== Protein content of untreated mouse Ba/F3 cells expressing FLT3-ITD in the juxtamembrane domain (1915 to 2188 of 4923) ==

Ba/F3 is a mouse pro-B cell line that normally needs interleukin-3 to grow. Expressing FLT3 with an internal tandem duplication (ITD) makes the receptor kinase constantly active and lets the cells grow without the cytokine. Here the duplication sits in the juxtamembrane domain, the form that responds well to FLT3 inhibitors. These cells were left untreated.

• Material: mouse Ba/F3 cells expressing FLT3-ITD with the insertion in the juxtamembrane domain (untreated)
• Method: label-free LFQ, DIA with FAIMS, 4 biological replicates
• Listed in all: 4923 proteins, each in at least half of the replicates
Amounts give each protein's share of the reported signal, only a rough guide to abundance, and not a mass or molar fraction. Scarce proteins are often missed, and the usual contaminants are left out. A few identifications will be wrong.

Rank,Symbol,Abundance (ppm),Found in
1915,Septin8,60,4/4
1916,Sec11c,60,4/4
1917,Tmed5,60,4/4
1918,Hm13,60,4/4
1919,Ppp1r10,60,4/4
1920,Sptlc1,60,4/4
1921,Pum2,60,4/4
1922,Fes,60,4/4
1923,Dnpep,60,4/4
1924,Vps33a,60,4/4
1925,Ppih,60,4/4
1926,Med14,60,4/4
1927,Noc3l,59,4/4
1928,Vps28,59,4/4
1929,Scrn3,59,4/4
1930,Rfc3,59,4/4
1931,Gcdh,59,4/4
1932,Nek9,59,4/4
1933,Atad2,59,4/4
1934,Ralb,59,4/4
1935,Txlna,59,4/4
1936,Anxa3,59,4/4
1937,Gabpa,59,4/4
1938,Pdxdc1,59,4/4
1939,Ccnt1,59,4/4
1940,Ada,59,4/4
1941,Orc3,59,4/4
1942,Slc16a1,59,4/4
1943,Lrba,58,4/4
1944,Pkn1,58,4/4
1945,Bcas2,58,4/4
1946,Hexa,58,4/4
1947,Srgap2,58,4/4
1948,Rngtt,58,4/4
1949,Rab3gap2,58,4/4
1950,Bphl,58,4/4
1951,Hirip3,58,4/4
1952,Smarce1,58,4/4
1953,Tex10,58,4/4
1954,Rps24,58,3/4
1955,Hccs,58,4/4
1956,Slc4a1ap,58,4/4
1957,Ylpm1,58,4/4
1958,Xrn1,58,4/4
1959,Cbfb,58,4/4
1960,Smarcad1,58,4/4
1961,IntS13,58,4/4
1962,Pcnp,58,4/4
1963,Dbt,58,4/4
1964,Pfdn5,58,4/4
1965,Polr1b,58,4/4
1966,Nt5dc1,57,4/4
1967,Ppp4r3a,57,4/4
1968,Snap23,57,4/4
1969,Suz12,57,4/4
1970,Msmo1,57,4/4
1971,Dhfr,57,4/4
1972,Zfpm1,57,4/4
1973,Tbcb,57,4/4
1974,Clns1a,57,4/4
1975,Dhx30,57,4/4
1976,Cpsf7,57,4/4
1977,Dpm1,57,4/4
1978,Gsk3b,57,4/4
1979,Arl6ip5,57,4/4
1980,Polr1d,57,4/4
1981,Mix23,57,4/4
1982,Dhx38,57,4/4
1983,Ints7,57,4/4
1984,Grn,56,4/4
1985,Akr1b10,56,4/4
1986,Rfc4,56,4/4
1987,Prrc2b,56,4/4
1988,Gigyf2,56,4/4
1989,Pik3cd,56,4/4
1990,Wac,56,4/4
1991,Exoc5,56,4/4
1992,Uck2,56,4/4
1993,Fam136a,56,4/4
1994,Creld2,56,4/4
1995,Armt1,56,4/4
1996,Ppm1b,56,4/4
1997,Arhgap17,56,4/4
1998,Pml,56,4/4
1999,Gstt3,56,3/4
2000,Far1,56,4/4
2001,Riox1,56,4/4
2002,Uba5,56,4/4
2003,Pum1,56,4/4
2004,Twf2,56,4/4
2005,Imp4,56,4/4
2006,Pstpip2,56,4/4
2007,Prrc2a,56,4/4
2008,Zfr,56,4/4
2009,Eif2d,56,4/4
2010,Casp7,55,4/4
2011,Rbbp5,55,3/4
2012,Dcaf13,55,4/4
2013,Ppt1,55,4/4
2014,Rnf181,55,4/4
2015,Champ1,55,4/4
2016,Dbi,55,4/4
2017,Ksr1,55,4/4
2018,Eps15l1,55,4/4
2019,Morc2a,55,4/4
2020,Grsf1,55,4/4
2021,Apbb1ip,55,4/4
2022,Xrcc5,55,4/4
2023,Arl2,55,4/4
2024,Cnot9,55,4/4
2025,Rps6kb1,55,4/4
2026,Rcn2,55,4/4
2027,Krr1,55,3/4
2028,Tars2,55,4/4
2029,Tomm40,55,4/4
2030,Gmds,55,4/4
2031,Larp7,54,4/4
2032,Nvl,54,4/4
2033,Chaf1a,54,4/4
2034,Twf1,54,4/4
2035,Nol10,54,4/4
2036,Cog2,54,4/4
2037,Syne3,54,4/4
2038,Arglu1,54,4/4
2039,Dock11,54,4/4
2040,Ciao2b,54,4/4
2041,Acsf2,54,4/4
2042,LRWD1,54,4/4
2043,Stx12,54,4/4
2044,Dus3l,54,4/4
2045,Ykt6,54,4/4
2046,Mtch2,54,4/4
2047,Ndufa12,54,4/4
2048,Xrcc6,54,4/4
2049,Pfkm,54,4/4
2050,Rrp1b,54,4/4
2051,Hnrnph2,54,4/4
2052,Nisch,54,4/4
2053,Gng12,54,3/4
2054,Cd48,54,4/4
2055,Incenp,54,4/4
2056,Sh3bp1,54,4/4
2057,Ddx51,54,4/4
2058,Virma,53,4/4
2059,Scyl1,53,4/4
2060,Ube4a,53,4/4
2061,Kif20b,53,4/4
2062,Msto1,53,4/4
2063,Mycbp2,53,4/4
2064,Irak3,53,4/4
2065,Ranbp9,53,4/4
2066,Lsm14b,53,4/4
2067,Nle1,53,4/4
2068,Lin7c,53,4/4
2069,Ddx54,53,4/4
2070,Pomp,53,4/4
2071,Pgrmc2,53,4/4
2072,Mtx1,53,4/4
2073,Ash2l,53,4/4
2074,Dhodh,53,4/4
2075,Ric8a,53,4/4
2076,Stoml2,53,4/4
2077,Topbp1,53,4/4
2078,Alas1,53,4/4
2079,Rcsd1,53,4/4
2080,Rab35,53,4/4
2081,Apaf1,52,4/4
2082,Dock5,52,4/4
2083,Rnf40,52,4/4
2084,Ints4,52,4/4
2085,Utp25,52,4/4
2086,Myo9b,52,4/4
2087,Stfa2,52,4/4
2088,Tbl2,52,4/4
2089,Ndc1,52,4/4
2090,Fip1l1,52,4/4
2091,Itpr1,52,4/4
2092,Wdr46,52,4/4
2093,Q91V76,52,4/4
2094,Aarsd1,52,4/4
2095,Anapc5,52,4/4
2096,Q3TQI7,52,4/4
2097,Rabepk,52,4/4
2098,Os9,52,4/4
2099,Bles03,52,4/4
2100,Clasp2,52,4/4
2101,Smap1,52,4/4
2102,Grwd1,52,4/4
2103,Dok2,52,4/4
2104,Ddx52,52,4/4
2105,Rps6ka1,52,4/4
2106,Hgh1,52,4/4
2107,Wipf1,52,4/4
2108,Macf1,52,4/4
2109,Cul4a,51,4/4
2110,Nup88,51,4/4
2111,Cnpy2,51,4/4
2112,Plcb2,51,4/4
2113,Spag7,51,3/4
2114,Gse1,51,4/4
2115,Abi1,51,4/4
2116,Nptn,51,4/4
2117,Lasp1,51,4/4
2118,Ube2j1,51,4/4
2119,Gemin4,51,4/4
2120,Ube2z,51,4/4
2121,Dohh,51,4/4
2122,Kif22,51,4/4
2123,Coq4,51,4/4
2124,Abcd3,51,4/4
2125,Rcl1,51,4/4
2126,Vps25,51,3/4
2127,Irf3,51,4/4
2128,Cmc2,51,4/4
2129,Mdc1,51,4/4
2130,Napsa,51,3/4
2131,Rbm27,51,4/4
2132,Mrpl45,50,4/4
2133,Scrn2,50,4/4
2134,Nufip2,50,4/4
2135,Letm1,50,4/4
2136,Prkra,50,4/4
2137,Ech1,50,4/4
2138,Tmem33,50,4/4
2139,Syk,50,4/4
2140,Sec63,50,4/4
2141,Ppig,50,4/4
2142,Cbfa2t3,50,4/4
2143,Nsmce3,50,4/4
2144,Nudt9,50,4/4
2145,Decr1,50,4/4
2146,Paf1,50,4/4
2147,Man1a1,50,4/4
2148,Hibadh,50,4/4
2149,Pwp2,50,4/4
2150,Psmb9,50,4/4
2151,Sbds,50,3/4
2152,Gnl1,50,4/4
2153,Trpv2,50,4/4
2154,Mettl13,50,4/4
2155,Dnmt3a,50,4/4
2156,Galk2,50,4/4
2157,Rab38,50,4/4
2158,Drap1,50,4/4
2159,Pmpcb,50,4/4
2160,Gnai3,50,4/4
2161,Naa35,50,4/4
2162,Plin3,50,4/4
2163,Tbl1x,50,4/4
2164,Jmjd6,49,4/4
2165,Rpap3,49,4/4
2166,Sra1,49,4/4
2167,Add1,49,4/4
2168,Pdzd8,49,4/4
2169,Def6,49,4/4
2170,Pelo,49,4/4
2171,Arid2,49,4/4
2172,Gk,49,4/4
2173,Sptlc2,49,4/4
2174,Cc2d1b,49,4/4
2175,Anp32e,49,3/4
2176,Cyp51a1,49,4/4
2177,Tfip11,49,4/4
2178,Kdm3a,49,4/4
2179,Tpp1,49,4/4
2180,Pin4,49,4/4
2181,Atp6v0d1,49,4/4
2182,Ndufa10,49,4/4
2183,Kdm2a,49,4/4
2184,Atp6v1d,49,4/4
2185,Faf2,49,4/4
2186,Thada,49,4/4
2187,Eml3,49,4/4
2188,Ube2e3,49,3/4